**Tumor lipids in WM47 human melanoma xenografts in mice fed a long-chain triglyceride ketogenic diet versus a control diet**

WM47 is a BRAF-mutant human melanoma cell line. It was grown as xenografts in immunocompromised mice fed either a control diet or a ketogenic diet based on long-chain triglycerides. Tumor lipids were quantified with a targeted flow-injection MS/MS panel.

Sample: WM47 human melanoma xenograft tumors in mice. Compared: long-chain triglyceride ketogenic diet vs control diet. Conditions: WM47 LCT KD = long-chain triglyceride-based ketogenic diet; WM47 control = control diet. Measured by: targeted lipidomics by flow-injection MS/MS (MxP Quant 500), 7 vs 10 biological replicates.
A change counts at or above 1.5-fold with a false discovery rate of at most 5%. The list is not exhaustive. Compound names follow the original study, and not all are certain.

Of 181 compounds compared, 4 were higher and 3 lower in “WM47 LCT KD” than in “WM47 control”.

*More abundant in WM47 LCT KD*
Molecule,Factor,q
SM 18:1;O2/16:1;O,1.7-fold,4e-05
SM 18:1;O2/14:1;O,1.7-fold,0.0007
Hex3Cer 18:1;O2/18:0,1.6-fold,0.005
Hex3Cer 18:1;O2/16:0,1.6-fold,0.03

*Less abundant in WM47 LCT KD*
Compound,Factor,q
LPC 18:1,1.7-fold,0.01
LPC 16:1,1.6-fold,0.009
LPC 20:4,1.6-fold,0.03

Lysophosphatidylcholines LPC 18:1, LPC 16:1 and LPC 20:4 decrease. Two hydroxylated sphingomyelins and two globoside-type Hex3Cer species increase. The xenografts contain mouse stroma and blood, so host-derived lipids may contribute.